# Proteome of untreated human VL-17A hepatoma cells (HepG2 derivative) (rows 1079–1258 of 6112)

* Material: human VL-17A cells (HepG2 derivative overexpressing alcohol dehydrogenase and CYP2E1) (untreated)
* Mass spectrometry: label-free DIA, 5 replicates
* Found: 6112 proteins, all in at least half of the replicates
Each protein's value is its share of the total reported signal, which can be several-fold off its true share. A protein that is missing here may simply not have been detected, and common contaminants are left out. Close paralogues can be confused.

{"Gene name": "PAK2", "Protein id": "Q13177", "Name": "Serine/threonine-protein kinase PAK 2", "Share (%)": 0.014, "Detected in": "5/5"}
{"Gene name": "NUP98", "Protein id": "P52948", "Name": "Nuclear pore complex protein Nup98-Nup96", "Share (%)": 0.013, "Detected in": "5/5"}
{"Gene name": "FXR1", "Protein id": "P51114", "Name": "RNA-binding protein FXR1", "Share (%)": 0.013, "Detected in": "5/5"}
{"Gene name": "CHMP3", "Protein id": "Q9Y3E7", "Name": "Charged multivesicular body protein 3", "Share (%)": 0.013, "Detected in": "5/5"}
{"Gene name": "CEP85L", "Protein id": "Q5SZL2", "Name": "Centrosomal protein of 85 kDa-like", "Share (%)": 0.013, "Detected in": "5/5"}
{"Gene name": "MRPL47", "Protein id": "Q9HD33", "Name": "Large ribosomal subunit protein uL29m", "Share (%)": 0.013, "Detected in": "5/5"}
{"Gene name": "SRP54", "Protein id": "P61011", "Name": "Signal recognition particle subunit SRP54", "Share (%)": 0.013, "Detected in": "5/5"}
{"Gene name": "GEMIN8", "Protein id": "Q9NWZ8", "Name": "Gem-associated protein 8", "Share (%)": 0.013, "Detected in": "5/5"}
{"Gene name": "PDXP", "Protein id": "Q96GD0", "Name": "Chronophin", "Share (%)": 0.013, "Detected in": "5/5"}
{"Gene name": "PAIP2", "Protein id": "Q9BPZ3", "Name": "Polyadenylate-binding protein-interacting protein 2", "Share (%)": 0.013, "Detected in": "5/5"}
{"Gene name": "SMARCA5", "Protein id": "O60264", "Name": "SWI/SNF-related matrix-associated actin-dependent regulator of chromatin subfamily A member 5", "Share (%)": 0.013, "Detected in": "5/5"}
{"Gene name": "CAST", "Protein id": "P20810", "Name": "Calpastatin", "Share (%)": 0.013, "Detected in": "5/5"}
{"Gene name": "STRN3", "Protein id": "Q13033", "Name": "Striatin-3", "Share (%)": 0.013, "Detected in": "5/5"}
{"Gene name": "LONP1", "Protein id": "P36776", "Name": "Lon protease homolog, mitochondrial", "Share (%)": 0.013, "Detected in": "5/5"}
{"Gene name": "BUB3", "Protein id": "O43684", "Name": "Mitotic checkpoint protein BUB3", "Share (%)": 0.013, "Detected in": "5/5"}
{"Gene name": "DNMT3A", "Protein id": "Q9Y6K1", "Name": "DNA (cytosine-5)-methyltransferase 3A", "Share (%)": 0.013, "Detected in": "5/5"}
{"Gene name": "ALDH16A1", "Protein id": "Q8IZ83", "Name": "Aldehyde dehydrogenase family 16 member A1", "Share (%)": 0.013, "Detected in": "5/5"}
{"Gene name": "RNF181", "Protein id": "Q9P0P0", "Name": "E3 ubiquitin-protein ligase RNF181", "Share (%)": 0.013, "Detected in": "5/5"}
{"Gene name": "NAT10", "Protein id": "Q9H0A0", "Name": "RNA cytidine acetyltransferase", "Share (%)": 0.013, "Detected in": "5/5"}
{"Gene name": "TPT1", "Protein id": "P13693", "Name": "Translationally-controlled tumor protein", "Share (%)": 0.013, "Detected in": "5/5"}
{"Gene name": "TOLLIP", "Protein id": "Q9H0E2", "Name": "Toll-interacting protein", "Share (%)": 0.013, "Detected in": "5/5"}
{"Gene name": "PHF5A", "Protein id": "Q7RTV0", "Name": "PHD finger-like domain-containing protein 5A", "Share (%)": 0.013, "Detected in": "5/5"}
{"Gene name": "TUBB2A", "Protein id": "Q13885", "Name": "Tubulin beta-2A chain", "Share (%)": 0.013, "Detected in": "5/5"}
{"Gene name": "KIN", "Protein id": "O60870", "Name": "DNA/RNA-binding protein KIN17", "Share (%)": 0.013, "Detected in": "5/5"}
{"Gene name": "MYG1", "Protein id": "Q9HB07", "Name": "MYG1 exonuclease", "Share (%)": 0.013, "Detected in": "5/5"}
{"Gene name": "COPG1", "Protein id": "Q9Y678", "Name": "Coatomer subunit gamma-1", "Share (%)": 0.013, "Detected in": "5/5"}
{"Gene name": "CORO1B", "Protein id": "Q9BR76", "Name": "Coronin-1B", "Share (%)": 0.013, "Detected in": "5/5"}
{"Gene name": "DDX47", "Protein id": "Q9H0S4", "Name": "Probable ATP-dependent RNA helicase DDX47", "Share (%)": 0.013, "Detected in": "5/5"}
{"Gene name": "UBXN1", "Protein id": "Q04323", "Name": "UBX domain-containing protein 1", "Share (%)": 0.013, "Detected in": "5/5"}
{"Gene name": "EIF3E", "Protein id": "P60228", "Name": "Eukaryotic translation initiation factor 3 subunit E", "Share (%)": 0.013, "Detected in": "5/5"}
{"Gene name": "EIF2A", "Protein id": "Q9BY44", "Name": "Eukaryotic translation initiation factor 2A", "Share (%)": 0.013, "Detected in": "5/5"}
{"Gene name": "KPNA3", "Protein id": "O00505", "Name": "Importin subunit alpha-4", "Share (%)": 0.013, "Detected in": "5/5"}
{"Gene name": "ITGAV", "Protein id": "P06756", "Name": "Integrin alpha-V", "Share (%)": 0.013, "Detected in": "5/5"}
{"Gene name": "POLR2A", "Protein id": "P24928", "Name": "DNA-directed RNA polymerase II subunit RPB1", "Share (%)": 0.013, "Detected in": "5/5"}
{"Gene name": "LAMA5", "Protein id": "O15230", "Name": "Laminin subunit alpha-5", "Share (%)": 0.013, "Detected in": "5/5"}
{"Gene name": "ITGB4", "Protein id": "P16144", "Name": "Integrin beta-4", "Share (%)": 0.013, "Detected in": "5/5"}
{"Gene name": "SDCBP", "Protein id": "O00560", "Name": "Syntenin-1", "Share (%)": 0.013, "Detected in": "5/5"}
{"Gene name": "KIF4A", "Protein id": "O95239", "Name": "Chromosome-associated kinesin KIF4A", "Share (%)": 0.013, "Detected in": "5/5"}
{"Gene name": "ASRGL1", "Protein id": "Q7L266", "Name": "Isoaspartyl peptidase/L-asparaginase", "Share (%)": 0.013, "Detected in": "5/5"}
{"Gene name": "CAMK2D", "Protein id": "Q13557", "Name": "Calcium/calmodulin-dependent protein kinase type II subunit delta", "Share (%)": 0.013, "Detected in": "5/5"}
{"Gene name": "PRPF3", "Protein id": "O43395", "Name": "U4/U6 small nuclear ribonucleoprotein Prp3", "Share (%)": 0.013, "Detected in": "4/5"}
{"Gene name": "LSM1", "Protein id": "O15116", "Name": "U6 snRNA-associated Sm-like protein LSm1", "Share (%)": 0.013, "Detected in": "5/5"}
{"Gene name": "ETF1", "Protein id": "P62495", "Name": "Eukaryotic peptide chain release factor subunit 1", "Share (%)": 0.013, "Detected in": "5/5"}
{"Gene name": "SGSH", "Protein id": "P51688", "Name": "N-sulphoglucosamine sulphohydrolase", "Share (%)": 0.013, "Detected in": "5/5"}
{"Gene name": "SAR1A", "Protein id": "Q9NR31", "Name": "Small COPII coat GTPase SAR1A", "Share (%)": 0.013, "Detected in": "5/5"}
{"Gene name": "STT3A", "Protein id": "P46977", "Name": "Dolichyl-diphosphooligosaccharide--protein glycosyltransferase subunit STT3A", "Share (%)": 0.013, "Detected in": "5/5"}
{"Gene name": "CDV3", "Protein id": "Q9UKY7", "Name": "Protein CDV3 homolog", "Share (%)": 0.013, "Detected in": "5/5"}
{"Gene name": "TOMM22", "Protein id": "Q9NS69", "Name": "Mitochondrial import receptor subunit TOM22 homolog", "Share (%)": 0.013, "Detected in": "5/5"}
{"Gene name": "RNMT", "Protein id": "O43148", "Name": "mRNA cap guanine-N(7) methyltransferase", "Share (%)": 0.013, "Detected in": "5/5"}
{"Gene name": "STOML2", "Protein id": "Q9UJZ1", "Name": "Stomatin-like protein 2, mitochondrial", "Share (%)": 0.013, "Detected in": "5/5"}
{"Gene name": "RABIF", "Protein id": "P47224", "Name": "Guanine nucleotide exchange factor MSS4", "Share (%)": 0.013, "Detected in": "5/5"}
{"Gene name": "HAX1", "Protein id": "O00165", "Name": "HCLS1-associated protein X-1", "Share (%)": 0.013, "Detected in": "5/5"}
{"Gene name": "GCLC", "Protein id": "P48506", "Name": "Glutamate--cysteine ligase catalytic subunit", "Share (%)": 0.013, "Detected in": "5/5"}
{"Gene name": "EPPK1", "Protein id": "P58107", "Name": "Epiplakin", "Share (%)": 0.013, "Detected in": "5/5"}
{"Gene name": "GINS3", "Protein id": "Q9BRX5", "Name": "DNA replication complex GINS protein PSF3", "Share (%)": 0.013, "Detected in": "5/5"}
{"Gene name": "SERPINB1", "Protein id": "P30740", "Name": "Leukocyte elastase inhibitor", "Share (%)": 0.013, "Detected in": "5/5"}
{"Gene name": "CPNE1", "Protein id": "Q99829", "Name": "Copine-1", "Share (%)": 0.013, "Detected in": "5/5"}
{"Gene name": "ARMCX3", "Protein id": "Q9UH62", "Name": "Armadillo repeat-containing X-linked protein 3", "Share (%)": 0.013, "Detected in": "5/5"}
{"Gene name": "PDHA1", "Protein id": "P08559", "Name": "Pyruvate dehydrogenase E1 component subunit alpha, somatic form, mitochondrial", "Share (%)": 0.013, "Detected in": "5/5"}
{"Gene name": "SLC25A3", "Protein id": "Q00325", "Name": "Solute carrier family 25 member 3", "Share (%)": 0.013, "Detected in": "5/5"}
{"Gene name": "MCM7", "Protein id": "P33993", "Name": "DNA replication licensing factor MCM7", "Share (%)": 0.013, "Detected in": "5/5"}
{"Gene name": "ARFGAP3", "Protein id": "Q9NP61", "Name": "ADP-ribosylation factor GTPase-activating protein 3", "Share (%)": 0.013, "Detected in": "5/5"}
{"Gene name": "CHCHD3", "Protein id": "Q9NX63", "Name": "MICOS complex subunit MIC19", "Share (%)": 0.013, "Detected in": "5/5"}
{"Gene name": "RRS1", "Protein id": "Q15050", "Name": "Ribosome biogenesis regulatory protein homolog", "Share (%)": 0.013, "Detected in": "5/5"}
{"Gene name": "DNAJA1", "Protein id": "P31689", "Name": "DnaJ homolog subfamily A member 1", "Share (%)": 0.013, "Detected in": "5/5"}
{"Gene name": "LARP4B", "Protein id": "Q92615", "Name": "La-related protein 4B", "Share (%)": 0.013, "Detected in": "5/5"}
{"Gene name": "PFDN5", "Protein id": "Q99471", "Name": "Prefoldin subunit 5", "Share (%)": 0.013, "Detected in": "5/5"}
{"Gene name": "UROD", "Protein id": "P06132", "Name": "Uroporphyrinogen decarboxylase", "Share (%)": 0.013, "Detected in": "5/5"}
{"Gene name": "TMEM123", "Protein id": "Q8N131", "Name": "Porimin", "Share (%)": 0.013, "Detected in": "5/5"}
{"Gene name": "HIBADH", "Protein id": "P31937", "Name": "3-hydroxyisobutyrate dehydrogenase, mitochondrial", "Share (%)": 0.013, "Detected in": "5/5"}
{"Gene name": "NDRG3", "Protein id": "Q9UGV2", "Name": "Protein NDRG3", "Share (%)": 0.012, "Detected in": "5/5"}
{"Gene name": "ZYX", "Protein id": "Q15942", "Name": "Zyxin", "Share (%)": 0.012, "Detected in": "5/5"}
{"Gene name": "COMMD2", "Protein id": "Q86X83", "Name": "COMM domain-containing protein 2", "Share (%)": 0.012, "Detected in": "5/5"}
{"Gene name": "WDR55", "Protein id": "Q9H6Y2", "Name": "WD repeat-containing protein 55", "Share (%)": 0.012, "Detected in": "5/5"}
{"Gene name": "FLNC", "Protein id": "Q14315", "Name": "Filamin-C", "Share (%)": 0.012, "Detected in": "5/5"}
{"Gene name": "PAIP1", "Protein id": "Q9H074", "Name": "Polyadenylate-binding protein-interacting protein 1", "Share (%)": 0.012, "Detected in": "5/5"}
{"Gene name": "AASDHPPT", "Protein id": "Q9NRN7", "Name": "L-aminoadipate-semialdehyde dehydrogenase-phosphopantetheinyl transferase", "Share (%)": 0.012, "Detected in": "5/5"}
{"Gene name": "MFAP1", "Protein id": "P55081", "Name": "Microfibrillar-associated protein 1", "Share (%)": 0.012, "Detected in": "5/5"}
{"Gene name": "CXADR", "Protein id": "P78310", "Name": "Coxsackievirus and adenovirus receptor", "Share (%)": 0.012, "Detected in": "5/5"}
{"Gene name": "MRPL58", "Protein id": "Q14197", "Name": "Large ribosomal subunit protein mL62", "Share (%)": 0.012, "Detected in": "5/5"}
{"Gene name": "MVD", "Protein id": "P53602", "Name": "Diphosphomevalonate decarboxylase", "Share (%)": 0.012, "Detected in": "5/5"}
{"Gene name": "UQCRH", "Protein id": "P07919", "Name": "Cytochrome b-c1 complex subunit 6, mitochondrial", "Share (%)": 0.012, "Detected in": "5/5"}
{"Gene name": "WDR77", "Protein id": "Q9BQA1", "Name": "Methylosome protein WDR77", "Share (%)": 0.012, "Detected in": "5/5"}
{"Gene name": "CYB5A", "Protein id": "P00167", "Name": "Cytochrome b5", "Share (%)": 0.012, "Detected in": "5/5"}
{"Gene name": "EXOSC10", "Protein id": "Q01780", "Name": "Exosome complex component 10", "Share (%)": 0.012, "Detected in": "5/5"}
{"Gene name": "ACIN1", "Protein id": "Q9UKV3", "Name": "Apoptotic chromatin condensation inducer in the nucleus", "Share (%)": 0.012, "Detected in": "5/5"}
{"Gene name": "MAP4K4", "Protein id": "O95819", "Name": "Mitogen-activated protein kinase kinase kinase kinase 4", "Share (%)": 0.012, "Detected in": "5/5"}
{"Gene name": "MRPS7", "Protein id": "Q9Y2R9", "Name": "Small ribosomal subunit protein uS7m", "Share (%)": 0.012, "Detected in": "5/5"}
{"Gene name": "DYNC1LI2", "Protein id": "O43237", "Name": "Cytoplasmic dynein 1 light intermediate chain 2", "Share (%)": 0.012, "Detected in": "5/5"}
{"Gene name": "PHYHIPL", "Protein id": "Q96FC7", "Name": "Phytanoyl-CoA hydroxylase-interacting protein-like", "Share (%)": 0.012, "Detected in": "5/5"}
{"Gene name": "CSE1L", "Protein id": "P55060", "Name": "Exportin-2", "Share (%)": 0.012, "Detected in": "5/5"}
{"Gene name": "STARD10", "Protein id": "Q9Y365", "Name": "START domain-containing protein 10", "Share (%)": 0.012, "Detected in": "5/5"}
{"Gene name": "PTCD3", "Protein id": "Q96EY7", "Name": "Small ribosomal subunit protein mS39", "Share (%)": 0.012, "Detected in": "5/5"}
{"Gene name": "SNTB2", "Protein id": "Q13425", "Name": "Beta-2-syntrophin", "Share (%)": 0.012, "Detected in": "5/5"}
{"Gene name": "AIMP2", "Protein id": "Q13155", "Name": "Aminoacyl tRNA synthase complex-interacting multifunctional protein 2", "Share (%)": 0.012, "Detected in": "5/5"}
{"Gene name": "VAPB", "Protein id": "O95292", "Name": "Vesicle-associated membrane protein-associated protein B/C", "Share (%)": 0.012, "Detected in": "5/5"}
{"Gene name": "NDUFA9", "Protein id": "Q16795", "Name": "NADH dehydrogenase [ubiquinone] 1 alpha subcomplex subunit 9, mitochondrial", "Share (%)": 0.012, "Detected in": "5/5"}
{"Gene name": "VPS35", "Protein id": "Q96QK1", "Name": "Vacuolar protein sorting-associated protein 35", "Share (%)": 0.012, "Detected in": "5/5"}
{"Gene name": "CAPN1", "Protein id": "P07384", "Name": "Calpain-1 catalytic subunit", "Share (%)": 0.012, "Detected in": "5/5"}
{"Gene name": "MRPL9", "Protein id": "Q9BYD2", "Name": "Large ribosomal subunit protein bL9m", "Share (%)": 0.012, "Detected in": "5/5"}
{"Gene name": "ZC3H15", "Protein id": "Q8WU90", "Name": "Zinc finger CCCH domain-containing protein 15", "Share (%)": 0.012, "Detected in": "5/5"}
{"Gene name": "PLA2G2A", "Protein id": "P14555", "Name": "Phospholipase A2, membrane associated", "Share (%)": 0.012, "Detected in": "5/5"}
{"Gene name": "SPCS2", "Protein id": "Q15005", "Name": "Signal peptidase complex subunit 2", "Share (%)": 0.012, "Detected in": "5/5"}
{"Gene name": "NARS1", "Protein id": "O43776", "Name": "Asparagine--tRNA ligase, cytoplasmic", "Share (%)": 0.012, "Detected in": "5/5"}
{"Gene name": "PES1", "Protein id": "O00541", "Name": "Pescadillo homolog", "Share (%)": 0.012, "Detected in": "5/5"}
{"Gene name": "RAC1", "Protein id": "P63000", "Name": "Ras-related C3 botulinum toxin substrate 1", "Share (%)": 0.012, "Detected in": "5/5"}
{"Gene name": "PREB", "Protein id": "Q9HCU5", "Name": "Guanine nucleotide-exchange factor SEC12", "Share (%)": 0.012, "Detected in": "5/5"}
{"Gene name": "DIAPH2", "Protein id": "O60879", "Name": "Protein diaphanous homolog 2", "Share (%)": 0.012, "Detected in": "5/5"}
{"Gene name": "DUT", "Protein id": "P33316", "Name": "Deoxyuridine 5'-triphosphate nucleotidohydrolase, mitochondrial", "Share (%)": 0.012, "Detected in": "5/5"}
{"Gene name": "PACSIN2", "Protein id": "Q9UNF0", "Name": "Protein kinase C and casein kinase substrate in neurons protein 2", "Share (%)": 0.012, "Detected in": "5/5"}
{"Gene name": "CCS", "Protein id": "O14618", "Name": "Copper chaperone for superoxide dismutase", "Share (%)": 0.012, "Detected in": "5/5"}
{"Gene name": "RBM14", "Protein id": "Q96PK6", "Name": "RNA-binding protein 14", "Share (%)": 0.012, "Detected in": "5/5"}
{"Gene name": "GADD45GIP1", "Protein id": "Q8TAE8", "Name": "Large ribosomal subunit protein mL64", "Share (%)": 0.012, "Detected in": "5/5"}
{"Gene name": "PTPN2", "Protein id": "P17706", "Name": "Tyrosine-protein phosphatase non-receptor type 2", "Share (%)": 0.012, "Detected in": "5/5"}
{"Gene name": "SCLY", "Protein id": "Q96I15", "Name": "Selenocysteine lyase", "Share (%)": 0.012, "Detected in": "5/5"}
{"Gene name": "AKR7A2", "Protein id": "O43488", "Name": "Aflatoxin B1 aldehyde reductase member 2", "Share (%)": 0.012, "Detected in": "5/5"}
{"Gene name": "HLA-C", "Protein id": "P10321", "Name": "HLA class I histocompatibility antigen, C alpha chain", "Share (%)": 0.012, "Detected in": "5/5"}
{"Gene name": "FUS", "Protein id": "P35637", "Name": "RNA-binding protein FUS", "Share (%)": 0.012, "Detected in": "5/5"}
{"Gene name": "MRPL14", "Protein id": "Q6P1L8", "Name": "Large ribosomal subunit protein uL14m", "Share (%)": 0.012, "Detected in": "5/5"}
{"Gene name": "UHRF1", "Protein id": "Q96T88", "Name": "E3 ubiquitin-protein ligase UHRF1", "Share (%)": 0.012, "Detected in": "5/5"}
{"Gene name": "S100A6", "Protein id": "P06703", "Name": "Protein S100-A6", "Share (%)": 0.012, "Detected in": "5/5"}
{"Gene name": "CD2BP2", "Protein id": "O95400", "Name": "CD2 antigen cytoplasmic tail-binding protein 2", "Share (%)": 0.012, "Detected in": "5/5"}
{"Gene name": "TUT4", "Protein id": "Q5TAX3", "Name": "Terminal uridylyltransferase 4", "Share (%)": 0.012, "Detected in": "5/5"}
{"Gene name": "MIEF1", "Protein id": "L0R8F8", "Name": "Mitochondrial ribosome and complex I assembly factor AltMIEF1", "Share (%)": 0.012, "Detected in": "5/5"}
{"Gene name": "ARGLU1", "Protein id": "Q9NWB6", "Name": "Arginine and glutamate-rich protein 1", "Share (%)": 0.012, "Detected in": "5/5"}
{"Gene name": "CASP7", "Protein id": "P55210", "Name": "Caspase-7", "Share (%)": 0.012, "Detected in": "5/5"}
{"Gene name": "EIF3J", "Protein id": "O75822", "Name": "Eukaryotic translation initiation factor 3 subunit J", "Share (%)": 0.012, "Detected in": "5/5"}
{"Gene name": "PITPNB", "Protein id": "P48739", "Name": "Phosphatidylinositol transfer protein beta isoform", "Share (%)": 0.012, "Detected in": "5/5"}
{"Gene name": "PHIP", "Protein id": "Q8WWQ0", "Name": "PH-interacting protein", "Share (%)": 0.012, "Detected in": "5/5"}
{"Gene name": "ENY2", "Protein id": "Q9NPA8", "Name": "Transcription and mRNA export factor ENY2", "Share (%)": 0.012, "Detected in": "5/5"}
{"Gene name": "EHD1", "Protein id": "Q9H4M9", "Name": "EH domain-containing protein 1", "Share (%)": 0.012, "Detected in": "5/5"}
{"Gene name": "XPNPEP1", "Protein id": "Q9NQW7", "Name": "Xaa-Pro aminopeptidase 1", "Share (%)": 0.012, "Detected in": "5/5"}
{"Gene name": "SNRNP200", "Protein id": "O75643", "Name": "U5 small nuclear ribonucleoprotein 200 kDa helicase", "Share (%)": 0.012, "Detected in": "5/5"}
{"Gene name": "UBXN7", "Protein id": "O94888", "Name": "UBX domain-containing protein 7", "Share (%)": 0.012, "Detected in": "5/5"}
{"Gene name": "MICU1", "Protein id": "Q9BPX6", "Name": "Calcium uptake protein 1, mitochondrial", "Share (%)": 0.012, "Detected in": "5/5"}
{"Gene name": "PPAT", "Protein id": "Q06203", "Name": "Amidophosphoribosyltransferase", "Share (%)": 0.012, "Detected in": "5/5"}
{"Gene name": "PRPF19", "Protein id": "Q9UMS4", "Name": "Pre-mRNA-processing factor 19", "Share (%)": 0.012, "Detected in": "5/5"}
{"Gene name": "AP2A1", "Protein id": "O95782", "Name": "AP-2 complex subunit alpha-1", "Share (%)": 0.012, "Detected in": "5/5"}
{"Gene name": "LIN28B", "Protein id": "Q6ZN17", "Name": "Protein lin-28 homolog B", "Share (%)": 0.012, "Detected in": "5/5"}
{"Gene name": "DTYMK", "Protein id": "P23919", "Name": "Thymidylate kinase", "Share (%)": 0.012, "Detected in": "5/5"}
{"Gene name": "COMMD9", "Protein id": "Q9P000", "Name": "COMM domain-containing protein 9", "Share (%)": 0.012, "Detected in": "5/5"}
{"Gene name": "HEXB", "Protein id": "P07686", "Name": "Beta-hexosaminidase subunit beta", "Share (%)": 0.012, "Detected in": "5/5"}
{"Gene name": "ASCC3", "Protein id": "Q8N3C0", "Name": "Activating signal cointegrator 1 complex subunit 3", "Share (%)": 0.012, "Detected in": "5/5"}
{"Gene name": "MRPS16", "Protein id": "Q9Y3D3", "Name": "Small ribosomal subunit protein bS16m", "Share (%)": 0.012, "Detected in": "5/5"}
{"Gene name": "STT3B", "Protein id": "Q8TCJ2", "Name": "Dolichyl-diphosphooligosaccharide--protein glycosyltransferase subunit STT3B", "Share (%)": 0.012, "Detected in": "5/5"}
{"Gene name": "OGDH", "Protein id": "Q02218", "Name": "2-oxoglutarate dehydrogenase complex component E1", "Share (%)": 0.012, "Detected in": "5/5"}
{"Gene name": "GSTT1", "Protein id": "P30711", "Name": "Glutathione S-transferase theta-1", "Share (%)": 0.012, "Detected in": "5/5"}
{"Gene name": "AFTPH", "Protein id": "Q6ULP2", "Name": "Aftiphilin", "Share (%)": 0.012, "Detected in": "5/5"}
{"Gene name": "C4B", "Protein id": "P0C0L5", "Name": "Complement C4-B", "Share (%)": 0.012, "Detected in": "5/5"}
{"Gene name": "EIF3F", "Protein id": "O00303", "Name": "Eukaryotic translation initiation factor 3 subunit F", "Share (%)": 0.012, "Detected in": "5/5"}
{"Gene name": "SCRN1", "Protein id": "Q12765", "Name": "Secernin-1", "Share (%)": 0.012, "Detected in": "5/5"}
{"Gene name": "ENO2", "Protein id": "P09104", "Name": "Gamma-enolase", "Share (%)": 0.012, "Detected in": "5/5"}
{"Gene name": "MAPRE1", "Protein id": "Q15691", "Name": "Microtubule-associated protein RP/EB family member 1", "Share (%)": 0.012, "Detected in": "5/5"}
{"Gene name": "FOXK1", "Protein id": "P85037", "Name": "Forkhead box protein K1", "Share (%)": 0.012, "Detected in": "5/5"}
{"Gene name": "AKAP17A", "Protein id": "Q02040", "Name": "A-kinase anchor protein 17A", "Share (%)": 0.012, "Detected in": "5/5"}
{"Gene name": "ECI2", "Protein id": "O75521", "Name": "Enoyl-CoA delta isomerase 2", "Share (%)": 0.012, "Detected in": "5/5"}
{"Gene name": "PLIN2", "Protein id": "Q99541", "Name": "Perilipin-2", "Share (%)": 0.011, "Detected in": "5/5"}
{"Gene name": "CYB5R3", "Protein id": "P00387", "Name": "NADH-cytochrome b5 reductase 3", "Share (%)": 0.011, "Detected in": "5/5"}
{"Gene name": "TBCB", "Protein id": "Q99426", "Name": "Tubulin-folding cofactor B", "Share (%)": 0.011, "Detected in": "5/5"}
{"Gene name": "HS1BP3", "Protein id": "Q53T59", "Name": "HCLS1-binding protein 3", "Share (%)": 0.011, "Detected in": "5/5"}
{"Gene name": "SNTB1", "Protein id": "Q13884", "Name": "Beta-1-syntrophin", "Share (%)": 0.011, "Detected in": "5/5"}
{"Gene name": "MOGS", "Protein id": "Q13724", "Name": "Mannosyl-oligosaccharide glucosidase", "Share (%)": 0.011, "Detected in": "5/5"}
{"Gene name": "ABCF1", "Protein id": "Q8NE71", "Name": "ATP-binding cassette sub-family F member 1", "Share (%)": 0.011, "Detected in": "5/5"}
{"Gene name": "CHCHD2", "Protein id": "Q9Y6H1", "Name": "Coiled-coil-helix-coiled-coil-helix domain-containing protein 2", "Share (%)": 0.011, "Detected in": "5/5"}
{"Gene name": "TWF2", "Protein id": "Q6IBS0", "Name": "Twinfilin-2", "Share (%)": 0.011, "Detected in": "5/5"}
{"Gene name": "MCEE", "Protein id": "Q96PE7", "Name": "Methylmalonyl-CoA epimerase, mitochondrial", "Share (%)": 0.011, "Detected in": "5/5"}
{"Gene name": "FAM50A", "Protein id": "Q14320", "Name": "Protein FAM50A", "Share (%)": 0.011, "Detected in": "5/5"}
{"Gene name": "MPG", "Protein id": "P29372", "Name": "DNA-3-methyladenine glycosylase", "Share (%)": 0.011, "Detected in": "5/5"}
{"Gene name": "SCFD1", "Protein id": "Q8WVM8", "Name": "Sec1 family domain-containing protein 1", "Share (%)": 0.011, "Detected in": "5/5"}
{"Gene name": "MRPS21", "Protein id": "P82921", "Name": "Small ribosomal subunit protein bS21m", "Share (%)": 0.011, "Detected in": "5/5"}
{"Gene name": "POLR1D", "Protein id": "P0DPB6", "Name": "DNA-directed RNA polymerases I and III subunit RPAC2", "Share (%)": 0.011, "Detected in": "5/5"}
{"Gene name": "GTF2F2", "Protein id": "P13984", "Name": "General transcription factor IIF subunit 2", "Share (%)": 0.011, "Detected in": "5/5"}
{"Gene name": "MTAP", "Protein id": "Q13126", "Name": "S-methyl-5'-thioadenosine phosphorylase", "Share (%)": 0.011, "Detected in": "5/5"}
{"Gene name": "FN1", "Protein id": "P02751", "Name": "Fibronectin", "Share (%)": 0.011, "Detected in": "5/5"}
{"Gene name": "ACTR3", "Protein id": "P61158", "Name": "Actin-related protein 3", "Share (%)": 0.011, "Detected in": "5/5"}
{"Gene name": "EIF4G2", "Protein id": "P78344", "Name": "Eukaryotic translation initiation factor 4 gamma 2", "Share (%)": 0.011, "Detected in": "5/5"}
{"Gene name": "KTN1", "Protein id": "Q86UP2", "Name": "Kinectin", "Share (%)": 0.011, "Detected in": "5/5"}
{"Gene name": "MACROH2A2", "Protein id": "Q9P0M6", "Name": "Core histone macro-H2A.2", "Share (%)": 0.011, "Detected in": "5/5"}
{"Gene name": "CLIC4", "Protein id": "Q9Y696", "Name": "Chloride intracellular channel protein 4", "Share (%)": 0.011, "Detected in": "5/5"}
{"Gene name": "HPD", "Protein id": "P32754", "Name": "4-hydroxyphenylpyruvate dioxygenase", "Share (%)": 0.011, "Detected in": "5/5"}